Title: NAD(P) transhydrogenase, mitochondrial-like (XP_017266138.1) in Kryptolebias marmoratus

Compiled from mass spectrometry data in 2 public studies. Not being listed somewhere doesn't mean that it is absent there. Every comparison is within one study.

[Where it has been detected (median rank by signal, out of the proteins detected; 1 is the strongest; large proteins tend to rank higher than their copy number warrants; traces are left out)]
- brain  no. 110 of 810 (1 study)
- forebrain  no. 300 of 1200 (1 study)
- liver  no. 430 of 800 (1 study)